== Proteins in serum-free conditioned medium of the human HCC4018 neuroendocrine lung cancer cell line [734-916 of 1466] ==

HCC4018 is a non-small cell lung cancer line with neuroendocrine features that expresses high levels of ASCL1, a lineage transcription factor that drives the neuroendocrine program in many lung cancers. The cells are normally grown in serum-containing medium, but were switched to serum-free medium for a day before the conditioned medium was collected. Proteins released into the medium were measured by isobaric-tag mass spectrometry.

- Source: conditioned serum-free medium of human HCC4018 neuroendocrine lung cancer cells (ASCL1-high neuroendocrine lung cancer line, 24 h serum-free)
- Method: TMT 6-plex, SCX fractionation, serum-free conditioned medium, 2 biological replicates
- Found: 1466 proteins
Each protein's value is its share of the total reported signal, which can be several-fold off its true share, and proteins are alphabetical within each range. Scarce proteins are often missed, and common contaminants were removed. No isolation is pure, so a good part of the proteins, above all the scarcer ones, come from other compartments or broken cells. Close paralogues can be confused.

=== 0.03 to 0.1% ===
AP2B1 (AP-2 complex subunit beta) [P63010]: annotated in: cell membrane and membrane; ARPC2 (Actin-related protein 2/3 complex subunit 2) [O15144]: annotated in: cytoplasm and cytoskeleton; ASAH1 (Acid ceramidase) [Q13510]: annotated in: lysosome and secreted; BZW1 (eIF5-mimic protein 2) [Q7L1Q6]; C1R (Complement C1r subcomponent) [P00736]: annotated in: secreted and cell surface; CA8 (Carbonic anhydrase-related protein) [P35219]; CALM1/CALM3/CALM2 (Calmodulin-1) [P0DP23]: annotated in: cytoplasm and cytoskeleton; CHMP4B (Charged multivesicular body protein 4b) [Q9H444]: annotated in: cytoplasm and cytosol; CNBP (CCHC-type zinc finger nucleic acid binding protein) [P62633]: annotated in: nucleus and cytoplasm; CTSC (Dipeptidyl peptidase 1) [P53634]: annotated in: lysosome; DBNL (Drebrin-like protein) [Q9UJU6]: annotated in: cytoplasm and cytoskeleton; DPYSL5 (Dihydropyrimidinase-related protein 5) [Q9BPU6]: annotated in: cytoplasm; EIF3F (Eukaryotic translation initiation factor 3 subunit F) [O00303]: annotated in: cytoplasm; G6PD (Glucose-6-phosphate 1-dehydrogenase) [P11413]: annotated in: cytoplasm and cytosol; GALNS (N-acetylgalactosamine-6-sulfatase) [P34059]: annotated in: lysosome; HCFC1 (Host cell factor 1) [P51610]: annotated in: cytoplasm and nucleus; HGFAC (Hepatocyte growth factor activator serine protease) [Q04756]: annotated in: secreted; ICOSLG (ICOS ligand) [O75144]: annotated in: cell membrane; IL17C (Interleukin-17C) [Q9P0M4]: annotated in: secreted; LPHN3 (latrophilin 3 precursor) [IPI:IPI00162547.4]; LRRC59 (Leucine-rich repeat-containing protein 59) [Q96AG4]: annotated in: microsome membrane and endoplasmic reticulum; POLR2G (DNA-directed RNA polymerase II subunit RPB7) [P62487]: annotated in: nucleus; PPIF (Peptidyl-prolyl cis-trans isomerase F, mitochondrial) [P30405]: annotated in: mitochondrion; PRPS1 (Ribose-phosphate pyrophosphokinase 1) [P60891]; PSIP1 (PC4 and SFRS1-interacting protein) [O75475]: annotated in: nucleus; PSMB5 (Proteasome subunit beta type-5) [P28074]: annotated in: cytoplasm and nucleus; PSMD5 (26S proteasome non-ATPase regulatory subunit 5) [Q16401]; PTGES3 (Prostaglandin E synthase 3) [Q15185]: annotated in: cytoplasm; RAP1B (Ras-related protein Rap-1b) [P61224]: annotated in: cell membrane and cytoplasm; RPL36 (Large ribosomal subunit protein eL36) [Q9Y3U8]: annotated in: cytoplasm and cytosol.
RPLP2 (Large ribosomal subunit protein P2) [P05387]; SARS (Seryl-tRNA synthetase, cytoplasmic) [IPI:IPI00220637.5]; SLC39A10 (Zinc transporter ZIP10) [Q9ULF5]: annotated in: cell membrane and apical cell membrane; SRP14 (Signal recognition particle 14 kDa protein) [P37108]: annotated in: cytoplasm; ST6GAL2 (Beta-galactoside alpha-2,6-sialyltransferase 2) [Q96JF0]: annotated in: Golgi; STC2 (Stanniocalcin-2) [O76061]: annotated in: secreted; SUPT16H (FACT complex subunit SPT16) [Q9Y5B9]: annotated in: nucleus and chromosome; TIPRL (TIP41-like protein) [O75663]: annotated in: cytoplasm; TMPO (Lamina-associated polypeptide 2, isoforms beta/gamma) [IPI:IPI00030131.3]; UBE2K (Ubiquitin-conjugating enzyme E2 K) [P61086]: annotated in: cytoplasm; UPF1 (Regulator of nonsense transcripts 1) [Q92900]: annotated in: cytoplasm and p-body; YKT6 (Synaptobrevin homolog YKT6) [O15498]: annotated in: cytoplasm and cytosol.

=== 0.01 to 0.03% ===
ACO1 (Cytoplasmic aconitate hydratase) [P21399]: annotated in: cytoplasm and cytosol; ADH5 (Alcohol dehydrogenase class-3) [P11766]: annotated in: cytoplasm; ANKRD31 (Ankyrin repeat domain-containing protein 31) [Q8N7Z5]: annotated in: nucleus and chromosome; AP1B1 (AP-1 complex subunit beta-1) [Q10567]: annotated in: Golgi and cytoplasmic vesicle; ARD1A (N-terminal acetyltransferase complex ARD1 subunit homolog A) [IPI:IPI00013184.1]; ARPC1B (Actin-related protein 2/3 complex subunit 1B) [O15143]: annotated in: cytoplasm and cytoskeleton; ARSA (Arylsulfatase A) [P15289]: annotated in: endoplasmic reticulum and lysosome; ATP6V1E1 (V-type proton ATPase subunit E 1) [P36543]: annotated in: apical cell membrane and cytoplasmic vesicle; B3GAT3 (Galactosylgalactosylxylosylprotein 3-beta-glucuronosyltransferase 3) [O94766]: annotated in: Golgi; BSG (Basigin) [P35613]: annotated in: melanosome and cell membrane; C1orf123 (UPF0587 protein C1orf123) [IPI:IPI00016605.3]; C1orf128 (UPF0424 protein C1orf128) [IPI:IPI00015351.2]; C4orf48 (hypothetical protein LOC401115) [IPI:IPI00374914.2]; CARS (cysteinyl-tRNA synthetase isoform c) [IPI:IPI00027443.5]; CD109 (CD109 antigen) [Q6YHK3]: annotated in: cell membrane; CD9 (CD9 antigen) [P21926]: annotated in: cell membrane and membrane; CHD4 (Chromodomain-helicase-DNA-binding protein 4) [Q14839]: annotated in: nucleus and cytoplasm; CHID1 (Chitinase domain-containing protein 1) [Q9BWS9]: annotated in: secreted and lysosome; CMBL (Carboxymethylenebutenolidase homolog) [Q96DG6]: annotated in: cytoplasm and cytosol; CNN3 (Calponin-3) [Q15417]; COPB2 (Coatomer subunit beta') [P35606]: annotated in: cytoplasm and cytosol.
CPNE1 (Copine-1) [Q99829]: annotated in: nucleus and cytoplasm; CTBS (Di-N-acetylchitobiase) [Q01459]: annotated in: lysosome; CTNNB1 (Catenin beta-1) [P35222]: annotated in: cytoplasm and nucleus; CTSL1 (Cathepsin L1) [IPI:IPI00012887.1]; DCTN1 (Dynactin subunit 1) [Q14203]: annotated in: cytoplasm and cytoskeleton; DIABLO (Diablo IAP-binding mitochondrial protein) [Q9NR28]: annotated in: mitochondrion and cytoplasm; DNAJA1 (DnaJ homolog subfamily A member 1) [P31689]: annotated in: membrane and cytoplasm; DNAJC8 (DnaJ homolog subfamily C member 8) [O75937]: annotated in: nucleus; DSC2 (Desmocollin-2) [Q02487]: annotated in: cell membrane and cell junction; DSP (Desmoplakin) [P15924]: annotated in: cell junction and desmosome; ECHS1 (Enoyl-CoA hydratase, mitochondrial) [P30084]: annotated in: mitochondrion; EFHD1 (EF-hand domain-containing protein D1) [Q9BUP0]: annotated in: mitochondrion; EIF2B1 (Translation initiation factor eIF2B subunit alpha) [Q14232]: annotated in: cytoplasm and cytosol; EIF2S1 (Eukaryotic translation initiation factor 2 subunit 1) [P05198]: annotated in: cytoplasm and stress granule; EIF3CL/EIF3C (Eukaryotic translation initiation factor 3 subunit C-like protein) [B5ME19]: annotated in: cytoplasm; EIF3J (Eukaryotic translation initiation factor 3 subunit J) [O75822]: annotated in: cytoplasm; EIF4A2 (Eukaryotic initiation factor 4A-II) [Q14240]; EIF4E (Eukaryotic translation initiation factor 4E) [P06730]: annotated in: cytoplasm and p-body; ENAH (Protein enabled homolog) [Q8N8S7]: annotated in: cytoplasm and cytoskeleton; ERC2 (ERC protein 2) [O15083]: annotated in: cytoplasm and synapse; ETF1 (Eukaryotic peptide chain release factor subunit 1) [P62495]: annotated in: cytoplasm.
EXTL2 (Exostosin-like 2) [Q9UBQ6]: annotated in: endoplasmic reticulum and secreted; FAM50A (Protein FAM50A) [Q14320]: annotated in: nucleus; FARSB (Phenylalanine--tRNA ligase beta subunit) [Q9NSD9]: annotated in: cytoplasm; FAU (Ubiquitin-like FUBI-ribosomal protein eS30 fusion protein) [P62861]: annotated in: cytoplasm and nucleus; FSTL4 (Follistatin-related protein 4) [Q6MZW2]: annotated in: secreted; FTL (Ferritin light chain) [P02792]: annotated in: cytoplasmic vesicle and autophagosome; GMPS (GMP synthase [glutamine-hydrolyzing]) [P49915]: annotated in: cytoplasm and cytosol; GNB1 (Guanine nucleotide-binding protein G(I)/G(S)/G(T) subunit beta-1) [P62873]; H1FX (Histone H1x) [IPI:IPI00021924.1]; HDGF2 (Hepatoma-derived growth factor-related protein 2) [IPI:IPI00013290.5]; HIST1H2AB (Histone H2A type 1-B/E) [IPI:IPI00026272.2]; HLA-C (HLA class I histocompatibility antigen, C alpha chain) [P10321]: annotated in: cell membrane and endoplasmic reticulum; HNRNPH1 (Heterogeneous nuclear ribonucleoprotein H) [P31943]: annotated in: nucleus and nucleoplasm; HNRPDL (Heterogeneous nuclear ribonucleoprotein D-like) [IPI:IPI00011274.3]; HTRA1 (Serine protease HTRA1) [Q92743]: annotated in: cell membrane and secreted; IL6ST (Interleukin-6 receptor subunit beta) [P40189]: annotated in: cell membrane and secreted; ILF2 (Interleukin enhancer-binding factor 2) [Q12905]: annotated in: nucleus and nucleolus; IPI:IPI00179589.4 (14 kDa protein); IQGAP1 (Ras GTPase-activating-like protein IQGAP1) [P46940]: annotated in: cell membrane and nucleus; KLHL24 (Kelch-like protein 24) [Q6TFL4]: annotated in: perikaryon and cell projection; KPNA2 (Importin subunit alpha-1) [P52292]: annotated in: cytoplasm and nucleus.
KPNA4 (Importin subunit alpha-3) [O00629]: annotated in: cytoplasm and nucleus; LIMA1 (LIM domain and actin-binding protein 1) [Q9UHB6]: annotated in: cytoplasm and cell junction; LOC647983 (hypothetical protein) [IPI:IPI00917164.1]; MAPK1 (Mitogen-activated protein kinase 1) [P28482]: annotated in: cytoplasm and cytoskeleton; MARCKS (Myristoylated alanine-rich C-kinase substrate) [P29966]: annotated in: cell membrane and cytoplasm; MARCKSL1 (MARCKS-related protein) [P49006]: annotated in: cytoplasm and cytoskeleton; MATR3 (Matrin-3) [P43243]: annotated in: nucleus; MICA (MHC class I polypeptide-related sequence A) [Q29983]: annotated in: cell membrane and cytoplasm; MLLT4 (Afadin) [IPI:IPI00023461.2]; NACA (Nascent polypeptide-associated complex subunit alpha) [IPI:IPI00023748.3]; NAGK (N-acetyl-D-glucosamine kinase) [Q9UJ70]; NCSTN (Nicastrin) [Q92542]: annotated in: membrane and cytoplasmic vesicle membrane; NEU1 (Sialidase-1) [Q99519]: annotated in: lysosome and cell membrane; NOV (Protein NOV homolog) [IPI:IPI00011140.3]; NRP1 (Neuropilin-1) [O14786]: annotated in: secreted and mitochondrion; NTS (Neurotensin/neuromedin N) [P30990]: annotated in: secreted and cytoplasmic vesicle; NUCB2 (Nucleobindin-2) [P80303]: annotated in: Golgi and membrane; NUDT21 (Cleavage and polyadenylation specificity factor subunit 5) [O43809]: annotated in: nucleus and cytoplasm; OTUB1 (Ubiquitin thioesterase OTUB1) [Q96FW1]: annotated in: cytoplasm; PAIP1 (Polyadenylate-binding protein-interacting protein 1) [Q9H074]: annotated in: cytoplasm; PCDH20 (Protocadherin-20) [Q8N6Y1]: annotated in: cell membrane.
PCSK5 (Proprotein convertase subtilisin/kexin type 5) [Q92824]: annotated in: secreted and endomembrane system; PDAP1 (28 kDa heat- and acid-stable phosphoprotein) [Q13442]; PDGFD (Platelet-derived growth factor D) [Q9GZP0]: annotated in: secreted; PFN2 (Profilin-2) [P35080]: annotated in: cytoplasm and cytoskeleton; PLS3 (Plastin-3) [P13797]: annotated in: cytoplasm; PPID (Peptidyl-prolyl cis-trans isomerase D) [Q08752]: annotated in: cytoplasm and nucleus; PPP3CA (Protein phosphatase 3 catalytic subunit alpha) [Q08209]: annotated in: cytoplasm and cell membrane; PPT1 (Palmitoyl-protein thioesterase 1) [P50897]: annotated in: lysosome and secreted; PRDX4 (Peroxiredoxin-4) [Q13162]: annotated in: cytoplasm and endoplasmic reticulum; PSMB1 (Proteasome subunit beta type-1) [P20618]: annotated in: cytoplasm and nucleus; PSMC4 (26S proteasome regulatory subunit 6B) [P43686]: annotated in: cytoplasm and nucleus; PSMC5 (26S proteasome regulatory subunit 8) [P62195]: annotated in: cytoplasm and nucleus; PSMD13 (26S proteasome non-ATPase regulatory subunit 13) [Q9UNM6]; PSME3 (Proteasome activator complex subunit 3) [P61289]: annotated in: nucleus and cytoplasm; PSPC1 (Paraspeckle component 1) [Q8WXF1]: annotated in: nucleus and nucleolus; PTPN11 (Tyrosine-protein phosphatase non-receptor type 11) [Q06124]: annotated in: cytoplasm and nucleus; PTPRU (Receptor-type tyrosine-protein phosphatase U) [Q92729]: annotated in: cell junction and cell membrane; QDPR (Dihydropteridine reductase) [P09417]; RAB11B (Ras-related protein Rab-11B) [Q15907]: annotated in: recycling endosome membrane and cytoplasmic vesicle; RAB2A (Ras-related protein Rab-2A) [P61019]: annotated in: endoplasmic reticulum and melanosome; RANGAP1 (Ran GTPase-activating protein 1) [P46060]: annotated in: cytoplasm and nucleus.
RPA2 (Replication protein A 32 kDa subunit) [P15927]: annotated in: nucleus and pml body; RPL15 (Large ribosomal subunit protein eL15) [P61313]: annotated in: cytoplasm; RPL19 (Large ribosomal subunit protein eL19) [P84098]: annotated in: cytoplasm; RPL34 (Large ribosomal subunit protein eL34) [P49207]: annotated in: cytoplasm and cytosol; RPL35 (Large ribosomal subunit protein uL29) [P42766]: annotated in: cytoplasm; RPRD1B (Regulation of nuclear pre-mRNA domain-containing protein 1B) [Q9NQG5]: annotated in: nucleus; RPS14 (Small ribosomal subunit protein uS11) [P62263]: annotated in: cytoplasm and nucleus; SCPEP1 (Retinoid-inducible serine carboxypeptidase) [Q9HB40]: annotated in: secreted; SERPINE2 (Glia-derived nexin) [P07093]: annotated in: secreted and extracellular space; SEZ6 (Seizure protein 6 homolog) [Q53EL9]: annotated in: cell membrane; SF3B14 (Pre-mRNA branch site protein p14) [IPI:IPI00032827.1]; SFRS2 (Splicing factor, arginine/serine-rich 2) [IPI:IPI00005978.8]; SFRS6 (Splicing factor, arginine/serine-rich 6) [IPI:IPI00012345.2]; SH3GL1 (Endophilin-A2) [Q99961]: annotated in: cytoplasm and early endosome membrane; SNRPA1 (U2 small nuclear ribonucleoprotein A') [P09661]: annotated in: nucleus; SNRPF (Small nuclear ribonucleoprotein F) [P62306]: annotated in: cytoplasm and cytosol; SNRPG (Small nuclear ribonucleoprotein G) [P62308]: annotated in: cytoplasm and cytosol; ST14 (Suppressor of tumorigenicity 14 protein) [Q9Y5Y6]: annotated in: membrane; SUMO2 (Small ubiquitin-related modifier 2) [P61956]: annotated in: nucleus and pml body; SUPT4H1 (Transcription elongation factor SPT4) [P63272]: annotated in: nucleus; TCERG1 (Transcription elongation regulator 1) [O14776]: annotated in: nucleus.
THOC4 (THO complex 4) [IPI:IPI00328840.9]; TIAL1 (Nucleolysin TIAR) [Q01085]: annotated in: nucleus and cytoplasm; TMOD2 (Tropomodulin-2) [Q9NZR1]: annotated in: cytoplasm and cytoskeleton; TOMM70A (Mitochondrial import receptor subunit TOM70) [IPI:IPI00015602.1]; TPD52 (Tumor protein D52) [P55327]; TPD52L2 (Tumor protein D54) [O43399]; TPT1 (Translationally-controlled tumor protein) [P13693]: annotated in: cytoplasm; TUFM (Elongation factor Tu, mitochondrial) [P49411]: annotated in: mitochondrion; TWF2 (Twinfilin-2) [Q6IBS0]: annotated in: cytoplasm and cytoskeleton; U2AF1 (Splicing factor U2AF 35 kDa subunit) [Q01081]: annotated in: nucleus; UBAP2L (Ubiquitin-associated protein 2-like) [Q14157]: annotated in: nucleus and chromosome; UBE2I (SUMO-conjugating enzyme UBC9) [P63279]: annotated in: nucleus and cytoplasm; VAPA (Vesicle-associated membrane protein-associated protein A) [Q9P0L0]: annotated in: endoplasmic reticulum and cell membrane; WDR5 (WD repeat-containing protein 5) [P61964]: annotated in: nucleus; YTHDF3 (YTH domain-containing family protein 3) [Q7Z739]: annotated in: cytoplasm and cytosol.